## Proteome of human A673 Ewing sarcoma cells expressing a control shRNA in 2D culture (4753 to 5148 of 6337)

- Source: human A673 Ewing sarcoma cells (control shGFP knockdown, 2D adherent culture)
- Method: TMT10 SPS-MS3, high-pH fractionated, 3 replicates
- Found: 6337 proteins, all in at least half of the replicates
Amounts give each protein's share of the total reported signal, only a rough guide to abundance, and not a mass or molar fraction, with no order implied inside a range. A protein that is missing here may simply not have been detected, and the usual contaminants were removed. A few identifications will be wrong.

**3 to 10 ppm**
- ABHD17B – Alpha/beta hydrolase domain-containing protein 17B [Q5VST6]
- ABHD3 – Phospholipase ABHD3 [Q8WU67]
- ACBD5 – Acyl-CoA-binding domain-containing protein 5 [Q5T8D3]
- ACSL1 – Long-chain-fatty-acid--CoA ligase 1 [P33121]
- ACTR5 – Actin-related protein 5 [Q9H9F9]
- ADD2 – Beta-adducin [P35612]
- ADIPOR1 – Adiponectin receptor protein 1 [Q96A54]
- ADNP2 – Activity-dependent neuroprotector homeobox protein 2 [Q6IQ32]
- AKAP10 – A-kinase anchor protein 10, mitochondrial [O43572]
- AKAP11 – A-kinase anchor protein 11 [Q9UKA4]
- AKR1E2 – 1,5-anhydro-D-fructose reductase [Q96JD6]
- ALKBH2 – DNA oxidative demethylase ALKBH2 [Q6NS38]
- AMN1 – Protein AMN1 homolog [Q8IY45]
- ANGEL1 – Protein angel homolog 1 [Q9UNK9]
- ANGEL2 – Protein angel homolog 2 [Q5VTE6]
- ANKEF1 – Ankyrin repeat and EF-hand domain-containing protein 1 [Q9NU02]
- AP5Z1 – AP-5 complex subunit zeta-1 [O43299]
- APOE – Apolipoprotein E [P02649]
- ARIH2 – E3 ubiquitin-protein ligase ARIH2 [O95376]
- ARK2N – Protein ARK2N [Q96B23]
- ARL8A – ADP-ribosylation factor-like protein 8A [Q96BM9]
- BAG4 – BAG family molecular chaperone regulator 4 [O95429]
- BCL2L1 – Bcl-2-like protein 1 [Q07817]
- BET1L – BET1-like protein [Q9NYM9]
- BNIP2 – BCL2/adenovirus E1B 19 kDa protein-interacting protein 2 [Q12982]
- BOLA3 – BolA-like protein 3 [Q53S33]
- BPHL – Serine hydrolase BPHL [Q86WA6]
- BRIP1 – Fanconi anemia group J protein [Q9BX63]
- BRWD1 – Bromodomain and WD repeat-containing protein 1 [Q9NSI6]
- BTBD2 – BTB/POZ domain-containing protein 2 [Q9BX70]
- C11orf68 – UPF0696 protein C11orf68 [Q9H3H3]
- C11orf98 – Uncharacterized protein C11orf98 [E9PRG8]
- C5orf22 – UPF0489 protein C5orf22 [Q49AR2]
- C6orf47 – Uncharacterized protein C6orf47 [O95873]
- C7orf25 – UPF0415 protein C7orf25 [Q9BPX7]
- C8orf33 – UPF0488 protein C8orf33 [Q9H7E9]
- CAMKK2 – Calcium/calmodulin-dependent protein kinase kinase 2 [Q96RR4]
- CAMKV – CaM kinase-like vesicle-associated protein [Q8NCB2]
- CARD8 – Caspase recruitment domain-containing protein 8 [Q9Y2G2]
- CCDC167 – Coiled-coil domain-containing protein 167 [Q9P0B6]
- CCDC186 – Coiled-coil domain-containing protein 186 [Q7Z3E2]
- CCDC50 – Coiled-coil domain-containing protein 50 [Q8IVM0]
- CCDC9 – Coiled-coil domain-containing protein 9 [Q9Y3X0]
- CCNDBP1 – Cyclin-D1-binding protein 1 [O95273]
- CCNT2 – Cyclin-T2 [O60583]
- CDC34 – Ubiquitin-conjugating enzyme E2 R1 [P49427]
- CDCA8 – Borealin [Q53HL2]
- CDCP1 – CUB domain-containing protein 1 [Q9H5V8]
- CDK17 – Cyclin-dependent kinase 17 [Q00537]
- CDK8 – Cyclin-dependent kinase 8 [P49336]
- CDKN2C – Cyclin-dependent kinase 4 inhibitor C [P42773]
- CELSR2 – Cadherin EGF LAG seven-pass G-type receptor 2 [Q9HCU4]
- CENPB – Major centromere autoantigen B [P07199]
- CENPI – Centromere protein I [Q92674]
- CENPP – Centromere protein P [Q6IPU0]
- CEP57L1 – Centrosomal protein CEP57L1 [Q8IYX8]
- CEP78 – Centrosomal protein of 78 kDa [Q5JTW2]
- CFAP57 – Cilia- and flagella-associated protein 57 [Q96MR6]
- CHMP1A – Charged multivesicular body protein 1a [Q9HD42]
- CIAO2B – Cytosolic iron-sulfur assembly component 2B [Q9Y3D0]
- CLEC2B – C-type lectin domain family 2 member B [Q92478]
- CLN8 – Protein CLN8 [Q9UBY8]
- CMC1 – COX assembly mitochondrial protein homolog [Q7Z7K0]
- CMC2 – COX assembly mitochondrial protein 2 homolog [Q9NRP2]
- CMTM4 – CKLF-like MARVEL transmembrane domain-containing protein 4 [Q8IZR5]
- CMTM6 – CKLF-like MARVEL transmembrane domain-containing protein 6 [Q9NX76]
- COA4 – Cytochrome c oxidase assembly factor 4 homolog, mitochondrial [Q9NYJ1]
- COMMD5 – COMM domain-containing protein 5 [Q9GZQ3]
- COMMD6 – COMM domain-containing protein 6 [Q7Z4G1]
- COQ8B – Atypical kinase COQ8B, mitochondrial [Q96D53]
- COQ9 – Ubiquinone biosynthesis protein COQ9, mitochondrial [O75208]
- CRLF1 – Cytokine receptor-like factor 1 [O75462]
- CSRP2 – Cysteine and glycine-rich protein 2 [Q16527]
- CTNNAL1 – Alpha-catulin [Q9UBT7]
- CYP2C19 – Cytochrome P450 2C19 [P33261]
- CYTH1 – Cytohesin-1 [Q15438]
- DACT2 – Dapper homolog 2 [Q5SW24]
- DAXX – Death domain-associated protein 6 [Q9UER7]
- DCP1A – mRNA-decapping enzyme 1A [Q9NPI6]
- DCTD – Deoxycytidylate deaminase [P32321]
- DDHD1 – Phospholipase DDHD1 [Q8NEL9]
- DDX59 – Probable ATP-dependent RNA helicase DDX59 [Q5T1V6]
- DECR2 – Peroxisomal 2,4-dienoyl-CoA reductase [(3E)-enoyl-CoA-producing] [Q9NUI1]
- DENND4C – DENN domain-containing protein 4C [Q5VZ89]
- DENND6A – Protein DENND6A [Q8IWF6]
- DGAT1 – Diacylglycerol O-acyltransferase 1 [O75907]
- DHODH – Dihydroorotate dehydrogenase (quinone), mitochondrial [Q02127]
- DHX34 – Probable ATP-dependent RNA helicase DHX34 [Q14147]
- DLGAP4 – Disks large-associated protein 4 [Q9Y2H0]
- DNAJC30 – DnaJ homolog subfamily C member 30, mitochondrial [Q96LL9]
- DTD1 – D-aminoacyl-tRNA deacylase 1 [Q8TEA8]
- DUS1L – tRNA-dihydrouridine(16/17) synthase [NAD(P)(+)]-like [Q6P1R4]
- ECSIT – Evolutionarily conserved signaling intermediate in Toll pathway, mitochondrial [Q9BQ95]
- EDEM3 – ER degradation-enhancing alpha-mannosidase-like protein 3 [Q9BZQ6]
- EDIL3 – EGF-like repeat and discoidin I-like domain-containing protein 3 [O43854]
- EDRF1 – Erythroid differentiation-related factor 1 [Q3B7T1]
- EIF5A2 – Eukaryotic translation initiation factor 5A-2 [Q9GZV4]
- ELL – RNA polymerase II elongation factor ELL [P55199]
- ENDOD1 – Endonuclease domain-containing 1 protein [O94919]
- ENPP1 – Ectonucleotide pyrophosphatase/phosphodiesterase family member 1 [P22413]
- FAM219A – Protein FAM219A [Q8IW50]
- FAM8A1 – Protein FAM8A1 [Q9UBU6]
- FAN1 – Fanconi-associated nuclease 1 [Q9Y2M0]
- FASTKD3 – FAST kinase domain-containing protein 3, mitochondrial [Q14CZ7]
- FBXL6 – F-box/LRR-repeat protein 6 [Q8N531]
- FBXO11 – F-box only protein 11 [Q86XK2]
- FBXO28 – F-box only protein 28 [Q9NVF7]
- FBXO30 – F-box only protein 30 [Q8TB52]
- FBXO45 – F-box/SPRY domain-containing protein 1 [P0C2W1]
- FGD4 – FYVE, RhoGEF and PH domain-containing protein 4 [Q96M96]
- FHIP2B – FHF complex subunit HOOK-interacting protein 2B [Q86V87]
- FIG4 – Polyphosphoinositide phosphatase [Q92562]
- FIGNL1 – Fidgetin-like protein 1 [Q6PIW4]
- FIS1 – Mitochondrial fission 1 protein [Q9Y3D6]
- FKBP7 – Peptidyl-prolyl cis-trans isomerase FKBP7 [Q9Y680]
- FREM2 – FRAS1-related extracellular matrix protein 2 [Q5SZK8]
- FYTTD1 – UAP56-interacting factor [Q96QD9]
- FZR1 – Fizzy-related protein homolog [Q9UM11]
- G6PC3 – Glucose-6-phosphatase 3 [Q9BUM1]
- GATB – Glutamyl-tRNA(Gln) amidotransferase subunit B, mitochondrial [O75879]
- GBP1 – Guanylate-binding protein 1 [P32455]
- GDE1 – Glycerophosphodiester phosphodiesterase 1 [Q9NZC3]
- GINS2 – DNA replication complex GINS protein PSF2 [Q9Y248]
- GPRASP2 – G-protein coupled receptor-associated sorting protein 2 [Q96D09]
- GRIPAP1 – GRIP1-associated protein 1 [Q4V328]
- GSTA4 – Glutathione S-transferase A4 [O15217]
- GTF2H1 – General transcription factor IIH subunit 1 [P32780]
- GTF2H3 – General transcription factor IIH subunit 3 [Q13889]
- GTPBP8 – GTP-binding protein 8 [Q8N3Z3]
- GUF1 – Translation factor GUF1, mitochondrial [Q8N442]
- H6PD – GDH/6PGL endoplasmic bifunctional protein [O95479]
- HAUS3 – HAUS augmin-like complex subunit 3 [Q68CZ6]
- HAUS5 – HAUS augmin-like complex subunit 5 [O94927]
- HDGFL3 – Hepatoma-derived growth factor-related protein 3 [Q9Y3E1]
- HECTD4 – Probable E3 ubiquitin-protein ligase HECTD4 [Q9Y4D8]
- HIRIP3 – HIRA-interacting protein 3 [Q9BW71]
- HLA-C – HLA class I histocompatibility antigen, C alpha chain [P10321]
- HLCS – Biotin--protein ligase [P50747]
- HMCES – Abasic site processing protein HMCES [Q96FZ2]
- HMGCS2 – Hydroxymethylglutaryl-CoA synthase, mitochondrial [P54868]
- HMGN3 – High mobility group nucleosome-binding domain-containing protein 3 [Q15651]
- HMGXB3 – HMG domain-containing protein 3 [Q12766]
- HSD17B8 – (3R)-3-hydroxyacyl-CoA dehydrogenase [Q92506]
- HTRA2 – Serine protease HTRA2, mitochondrial [O43464]
- IFRD1 – Interferon-related developmental regulator 1 [O00458]
- IFT122 – Intraflagellar transport protein 122 homolog [Q9HBG6]
- IFT27 – Intraflagellar transport protein 27 homolog [Q9BW83]
- IMP4 – U3 small nucleolar ribonucleoprotein protein IMP4 [Q96G21]
- IMPA2 – Inositol monophosphatase 2 [O14732]
- IMPACT – Protein IMPACT [Q9P2X3]
- ING3 – Inhibitor of growth protein 3 [Q9NXR8]
- INPP5A – Inositol polyphosphate-5-phosphatase A [Q14642]
- INSR – Insulin receptor [P06213]
- IP6K1 – Inositol hexakisphosphate kinase 1 [Q92551]
- IQGAP3 – Ras GTPase-activating-like protein IQGAP3 [Q86VI3]
- IQSEC1 – IQ motif and SEC7 domain-containing protein 1 [Q6DN90]
- IRF2BP1 – Interferon regulatory factor 2-binding protein 1 [Q8IU81]
- ISCA1 – Iron-sulfur cluster assembly 1 homolog, mitochondrial [Q9BUE6]
- ITPR1 – Inositol 1,4,5-trisphosphate-gated calcium channel ITPR1 [Q14643]
- ITSN2 – Intersectin-2 [Q9NZM3]
- JTB – Protein JTB [O76095]
- KATNAL1 – Katanin p60 ATPase-containing subunit A-like 1 [Q9BW62]
- KBTBD11 – Kelch repeat and BTB domain-containing protein 11 [O94819]
- KBTBD2 – Kelch repeat and BTB domain-containing protein 2 [Q8IY47]
- KCNH1 – Voltage-gated delayed rectifier potassium channel KCNH1 [O95259]
- KDM4B – Lysine-specific demethylase 4B [O94953]
- KIF1C – Kinesin-like protein KIF1C [O43896]
- KNOP1 – Lysine-rich nucleolar protein 1 [Q1ED39]
- KPNA5 – Importin subunit alpha-6 [O15131]
- KTI12 – Protein KTI12 homolog [Q96EK9]
- L3MBTL2 – Lethal(3)malignant brain tumor-like protein 2 [Q969R5]
- LAPTM4A – Lysosomal-associated transmembrane protein 4A [Q15012]
- LBH – Protein LBH [Q53QV2]
- LDAH – Lipid droplet-associated hydrolase [Q9H6V9]
- LMBRD1 – Lysosomal cobalamin transport escort protein LMBD1 [Q9NUN5]
- LRCH3 – DISP complex protein LRCH3 [Q96II8]
- LRRC42 – Leucine-rich repeat-containing protein 42 [Q9Y546]
- LRRC8C – Volume-regulated anion channel subunit LRRC8C [Q8TDW0]
- LYRM2 – LYR motif-containing protein 2 [Q9NU23]
- MAD1L1 – Mitotic spindle assembly checkpoint protein MAD1 [Q9Y6D9]
- MAD2L2 – Mitotic spindle assembly checkpoint protein MAD2B [Q9UI95]
- MAN2C1 – Alpha-mannosidase 2C1 [Q9NTJ4]
- MANEA – Glycoprotein endo-alpha-1,2-mannosidase [Q5SRI9]
- MCFD2 – Multiple coagulation factor deficiency protein 2 [Q8NI22]
- MCM10 – Protein MCM10 homolog [Q7L590]
- MDC1 – Mediator of DNA damage checkpoint protein 1 [Q14676]
- MED25 – Mediator of RNA polymerase II transcription subunit 25 [Q71SY5]
- MEPCE – 7SK snRNA methylphosphate capping enzyme [Q7L2J0]
- MFSD11 – UNC93-like protein MFSD11 [O43934]
- MID1 – E3 ubiquitin-protein ligase Midline-1 [O15344]
- MIEN1 – Migration and invasion enhancer 1 [Q9BRT3]
- MINDY3 – Ubiquitin carboxyl-terminal hydrolase MINDY-3 [Q9H8M7]
- MIPOL1 – Mirror-image polydactyly gene 1 protein [Q8TD10]
- MLLT1 – Protein ENL [Q03111]
- MPV17L2 – Mpv17-like protein 2 [Q567V2]
- MROH1 – Maestro heat-like repeat-containing protein family member 1 [Q8NDA8]
- MRPL30 – Large ribosomal subunit protein uL30m [Q8TCC3]
- MRPL32 – Large ribosomal subunit protein bL32m [Q9BYC8]
- MRPL33 – Large ribosomal subunit protein bL33m [O75394]
- MRPL41 – Large ribosomal subunit protein mL41 [Q8IXM3]
- MRPL52 – Large ribosomal subunit protein mL52 [Q86TS9]
- MSANTD2 – Myb/SANT-like DNA-binding domain-containing protein 2 [Q6P1R3]
- MTERF3 – Transcription termination factor 3, mitochondrial [Q96E29]
- MTMR14 – Phosphatidylinositol-3,5-bisphosphate 3-phosphatase MTMR14 [Q8NCE2]
- MYH15 – Myosin-15 [Q9Y2K3]
- NAV1 – Neuron navigator 1 [Q8NEY1]
- NCEH1 – Neutral cholesterol ester hydrolase 1 [Q6PIU2]
- NDUFS4 – NADH dehydrogenase [ubiquinone] iron-sulfur protein 4, mitochondrial [O43181]
- NDUFS5 – NADH dehydrogenase [ubiquinone] iron-sulfur protein 5 [O43920]
- NEK7 – Serine/threonine-protein kinase Nek7 [Q8TDX7]
- NFIX – Nuclear factor 1 X-type [Q14938]
- NGLY1 – Peptide-N(4)-(N-acetyl-beta-glucosaminyl)asparagine amidase [Q96IV0]
- NKX2-3 – Homeobox protein Nkx-2.3 [Q8TAU0]
- NOPCHAP1 – NOP protein chaperone 1 [Q8N5I9]
- NR2C2 – Nuclear receptor subfamily 2 group C member 2 [P49116]
- NRAP – Nebulin-related-anchoring protein [Q86VF7]
- NSD1 – Histone-lysine N-methyltransferase, H3 lysine-36 specific [Q96L73]
- NT5C – 5'(3')-deoxyribonucleotidase, cytosolic type [Q8TCD5]
- NTHL1 – Endonuclease III-like protein 1 [P78549]
- NTM – Neurotrimin [Q9P121]
- NUP58 – Nucleoporin p58/p45 [Q9BVL2]
- OCLN – Occludin [Q16625]
- OGFR – Opioid growth factor receptor [Q9NZT2]
- OLFM2 – Noelin-2 [O95897]
- OTUD6B – Deubiquitinase OTUD6B [Q8N6M0]
- OTX2 – Homeobox protein OTX2 [P32243]
- PACC1 – Proton-activated chloride channel [Q9H813]
- PAPSS2 – Bifunctional 3'-phosphoadenosine 5'-phosphosulfate synthase 2 [O95340]
- PBX1 – Pre-B-cell leukemia transcription factor 1 [P40424]
- PBXIP1 – Pre-B-cell leukemia transcription factor-interacting protein 1 [Q96AQ6]
- PDCD2 – Programmed cell death protein 2 [Q16342]
- PDE6D – Retinal rod rhodopsin-sensitive cGMP 3',5'-cyclic phosphodiesterase subunit delta [O43924]
- PDE8A – High affinity cAMP-specific and IBMX-insensitive 3',5'-cyclic phosphodiesterase 8A [O60658]
- PDK1 – [Pyruvate dehydrogenase (acetyl-transferring)] kinase isozyme 1, mitochondrial [Q15118]
- PECR – Peroxisomal trans-2-enoyl-CoA reductase [Q9BY49]
- PGAP1 – GPI inositol-deacylase [Q75T13]
- PIAS1 – E3 SUMO-protein ligase PIAS1 [O75925]
- PIAS2 – E3 SUMO-protein ligase PIAS2 [O75928]
- PIGA – Phosphatidylinositol N-acetylglucosaminyltransferase subunit A [P37287]
- PIGH – Phosphatidylinositol N-acetylglucosaminyltransferase subunit H [Q14442]
- PIH1D1 – PIH1 domain-containing protein 1 [Q9NWS0]
- PIK3CB – Phosphatidylinositol 4,5-bisphosphate 3-kinase catalytic subunit beta isoform [P42338]
- PIP4K2A – Phosphatidylinositol 5-phosphate 4-kinase type-2 alpha [P48426]
- PLEKHM2 – Pleckstrin homology domain-containing family M member 2 [Q8IWE5]
- PLSCR3 – Phospholipid scramblase 3 [Q9NRY6]
- PLXNA3 – Plexin-A3 [P51805]
- PNKP – Bifunctional polynucleotide phosphatase/kinase [Q96T60]
- POLE4 – DNA polymerase epsilon subunit 4 [Q9NR33]
- POLR1D – DNA-directed RNA polymerases I and III subunit RPAC2 [Q9Y2S0]
- POLR2D – DNA-directed RNA polymerase II subunit RPB4 [O15514]
- POLR2K – DNA-directed RNA polymerases I, II, and III subunit RPABC4 [P53803]
- POLR3H – DNA-directed RNA polymerase III subunit RPC8 [Q9Y535]
- POM121 – Nuclear envelope pore membrane protein POM 121 [Q96HA1]
- POP5 – Ribonuclease P/MRP protein subunit POP5 [Q969H6]
- POP7 – Ribonuclease P protein subunit p20 [O75817]
- POU3F2 – POU domain, class 3, transcription factor 2 [P20265]
- PPFIA4 – Liprin-alpha-4 [O75335]
- PPHLN1 – Periphilin-1 [Q8NEY8]
- PPIA – Peptidyl-prolyl cis-trans isomerase A [P62937]
- PPM1E – Protein phosphatase 1E [Q8WY54]
- PRKD3 – Serine/threonine-protein kinase D3 [O94806]
- PRMT6 – Protein arginine N-methyltransferase 6 [Q96LA8]
- PRPF39 – Pre-mRNA-processing factor 39 [Q86UA1]
- PSMG4 – Proteasome assembly chaperone 4 [Q5JS54]
- PTBP2 – Polypyrimidine tract-binding protein 2 [Q9UKA9]
- PTGER3 – Prostaglandin E2 receptor EP3 subtype [P43115]
- PTPRG – Receptor-type tyrosine-protein phosphatase gamma [P23470]
- PYROXD1 – Pyridine nucleotide-disulfide oxidoreductase domain-containing protein 1 [Q8WU10]
- RABGAP1L – Rab GTPase-activating protein 1-like [Q5R372]
- RAC3 – Ras-related C3 botulinum toxin substrate 3 [P60763]
- RAD51C – DNA repair protein RAD51 homolog 3 [O43502]
- RAD54L – DNA repair and recombination protein RAD54-like [Q92698]
- RAI1 – Retinoic acid-induced protein 1 [Q7Z5J4]
- RALGPS2 – Ras-specific guanine nucleotide-releasing factor RalGPS2 [Q86X27]
- RANBP10 – Ran-binding protein 10 [Q6VN20]
- RAPGEF2 – Rap guanine nucleotide exchange factor 2 [Q9Y4G8]
- RBM42 – RNA-binding protein 42 [Q9BTD8]
- RBMS1 – RNA-binding motif, single-stranded-interacting protein 1 [P29558]
- RET – Proto-oncogene tyrosine-protein kinase receptor Ret [P07949]
- REXO1 – RNA exonuclease 1 homolog [Q8N1G1]
- RGS10 – Regulator of G-protein signaling 10 [O43665]
- RHBDD1 – Rhomboid-related protein 4 [Q8TEB9]
- RHBDD3 – Rhomboid domain-containing protein 3 [Q9Y3P4]
- RIC8B – Chaperone Ric-8B [Q9NVN3]
- RMDN1 – Regulator of microtubule dynamics protein 1 [Q96DB5]
- RMDN2 – Regulator of microtubule dynamics protein 2 [Q96LZ7]
- RMI1 – RecQ-mediated genome instability protein 1 [Q9H9A7]
- RNF13 – E3 ubiquitin-protein ligase RNF13 [O43567]
- RNF139 – E3 ubiquitin-protein ligase RNF139 [Q8WU17]
- RNF214 – RING finger protein 214 [Q8ND24]
- RNF7 – RING-box protein 2 [Q9UBF6]
- RPRD1A – Regulation of nuclear pre-mRNA domain-containing protein 1A [Q96P16]
- RRP36 – Ribosomal RNA processing protein 36 homolog [Q96EU6]
- SASS6 – Spindle assembly abnormal protein 6 homolog [Q6UVJ0]
- SCLY – Selenocysteine lyase [Q96I15]
- SCML2 – Sex comb on midleg-like protein 2 [Q9UQR0]
- SCO2 – Protein SCO2 homolog, mitochondrial [O43819]
- SDE2 – Splicing regulator SDE2 [Q6IQ49]
- SENP6 – Sentrin-specific protease 6 [Q9GZR1]
- SERINC5 – Serine incorporator 5 [Q86VE9]
- SFT2D2 – Vesicle transport protein SFT2B [O95562]
- SH2B3 – SH2B adapter protein 3 [Q9UQQ2]
- SH3GL3 – Endophilin-A3 [Q99963]
- SH3PXD2A – SH3 and PX domain-containing protein 2A [Q5TCZ1]
- SHKBP1 – SH3KBP1-binding protein 1 [Q8TBC3]
- SKA1 – SKA complex subunit 1 [Q96BD8]
- SKA3 – Spindle and kinetochore-associated protein 3 [Q8IX90]
- SLC15A4 – Solute carrier family 15 member 4 [Q8N697]
- SLC25A20 – Mitochondrial carnitine/acylcarnitine carrier protein [O43772]
- SLC25A44 – Solute carrier family 25 member 44 [Q96H78]
- SLC35G2 – Solute carrier family 35 member G2 [Q8TBE7]
- SLC49A4 – Solute carrier family 49 member 4 [Q96SL1]
- SLC9A7 – Sodium/hydrogen exchanger 7 [Q96T83]
- SMDT1 – Essential MCU regulator, mitochondrial [Q9H4I9]
- SNAPIN – SNARE-associated protein Snapin [O95295]
- SNUPN – Snurportin-1 [O95149]
- SOX1 – Transcription factor SOX-1 [O00570]
- SP1 – Transcription factor Sp1 [P08047]
- SP110 – Sp110 nuclear body protein [Q9HB58]
- SPATS2 – Spermatogenesis-associated serine-rich protein 2 [Q86XZ4]
- SREBF1 – Sterol regulatory element-binding protein 1 [P36956]
- SRFBP1 – Serum response factor-binding protein 1 [Q8NEF9]
- SRGAP2 – SLIT-ROBO Rho GTPase-activating protein 2 [O75044]
- ST6GAL1 – Beta-galactoside alpha-2,6-sialyltransferase 1 [P15907]
- STARD9 – StAR-related lipid transfer protein 9 [Q9P2P6]
- SUGP1 – SURP and G-patch domain-containing protein 1 [Q8IWZ8]
- SYNJ1 – Synaptojanin-1 [O43426]
- SYS1 – Protein SYS1 homolog [Q8N2H4]
- TAF5 – Transcription initiation factor TFIID subunit 5 [Q15542]
- TAF6 – Transcription initiation factor TFIID subunit 6 [P49848]
- TAP2 – Antigen peptide transporter 2 [Q03519]
- TASOR2 – Protein TASOR 2 [Q5VWN6]
- TCF12 – Transcription factor 12 [Q99081]
- TDRD3 – Tudor domain-containing protein 3 [Q9H7E2]
- TEX13C – Testis-expressed protein 13C [A0A0J9YWL9]
- TFPI – Tissue factor pathway inhibitor [P10646]
- TIPIN – TIMELESS-interacting protein [Q9BVW5]
- TJP2 – Tight junction protein 2 [Q9UDY2]
- TM7SF3 – Transmembrane 7 superfamily member 3 [Q9NS93]
- TMEM120A – Transmembrane protein 120A [Q9BXJ8]
- TMEM135 – Transmembrane protein 135 [Q86UB9]
- TMEM160 – Transmembrane protein 160 [Q9NX00]
- TMEM177 – Transmembrane protein 177 [Q53S58]
- TMEM35B – Transmembrane protein 35B [Q8NCS4]
- TMEM38B – Trimeric intracellular cation channel type B [Q9NVV0]
- TMEM50A – Transmembrane protein 50A [O95807]
- TMEM63B – Mechanosensitive cation channel TMEM63B [Q5T3F8]
- TMEM9 – Proton-transporting V-type ATPase complex assembly regulator TMEM9 [Q9P0T7]
- TMSB15A – Thymosin beta-15A [P0CG34]
- TNRC18 – Trinucleotide repeat-containing gene 18 protein [O15417]
- TOM1 – Target of Myb1 membrane trafficking protein [O60784]
- TPRG1L – Tumor protein p63-regulated gene 1-like protein [Q5T0D9]
- TRHDE – Thyrotropin-releasing hormone-degrading ectoenzyme [Q9UKU6]
- TSC22D4 – TSC22 domain family protein 4 [Q9Y3Q8]
- TTC14 – Tetratricopeptide repeat protein 14 [Q96N46]
- TTC3 – E3 ubiquitin-protein ligase TTC3 [P53804]
- TTC4 – Tetratricopeptide repeat protein 4 [O95801]
- TTL – Tubulin--tyrosine ligase [Q8NG68]
- TUBB8 – Tubulin beta-8 chain [Q3ZCM7]
- TUBGCP5 – Gamma-tubulin complex component 5 [Q96RT8]
- TXLNA – Alpha-taxilin [P40222]
- TXNL4B – Thioredoxin-like protein 4B [Q9NX01]
- TYSND1 – Peroxisomal leader peptide-processing protease [Q2T9J0]
- UBE2G2 – Ubiquitin-conjugating enzyme E2 G2 [P60604]
- UCK1 – Uridine-cytidine kinase 1 [Q9HA47]
- UCKL1 – Uridine-cytidine kinase-like 1 [Q9NWZ5]
- ULBP1 – UL16-binding protein 1 [Q9BZM6]
- UNC119B – Protein unc-119 homolog B [A6NIH7]
- URM1 – Ubiquitin-related modifier 1 [Q9BTM9]
- USP30 – Ubiquitin carboxyl-terminal hydrolase 30 [Q70CQ3]
- USP32 – Ubiquitin carboxyl-terminal hydrolase 32 [Q8NFA0]
- USP6NL – USP6 N-terminal-like protein [Q92738]
- UXS1 – UDP-glucuronic acid decarboxylase 1 [Q8NBZ7]
- VANGL1 – Vang-like protein 1 [Q8TAA9]
- VANGL2 – Vang-like protein 2 [Q9ULK5]
- VRK2 – Serine/threonine-protein kinase VRK2 [Q86Y07]
- WASH2P – WAS protein family homolog 2 [Q6VEQ5]
- WDR13 – WD repeat-containing protein 13 [Q9H1Z4]
- WDR41 – WD repeat-containing protein 41 [Q9HAD4]
- WDR59 – GATOR2 complex protein WDR59 [Q6PJI9]
- WNT5A – Protein Wnt-5a [P41221]
- WTAP – Pre-mRNA-splicing regulator WTAP [Q15007]
- YIF1B – Protein YIF1B [Q5BJH7]
- YRDC – Threonylcarbamoyl-AMP synthase [Q86U90]
- ZBED1 – E3 SUMO-protein ligase ZBED1 [O96006]
- ZBTB33 – Transcriptional regulator Kaiso [Q86T24]
- ZBTB8OS – Protein archease [Q8IWT0]
- ZC3H12A – Endoribonuclease ZC3H12A [Q5D1E8]
- ZC3H8 – Zinc finger CCCH domain-containing protein 8 [Q8N5P1]
- ZDHHC17 – Palmitoyltransferase ZDHHC17 [Q8IUH5]
- ZFAND5 – AN1-type zinc finger protein 5 [O76080]
- ZFX – Zinc finger X-chromosomal protein [P17010]
- ZMYM1 – Zinc finger MYM-type protein 1 [Q5SVZ6]
- ZNF460 – Zinc finger protein 460 [Q14592]
- ZNF706 – Zinc finger protein 706 [Q9Y5V0]
- ZNHIT6 – Box C/D snoRNA protein 1 [Q9NWK9]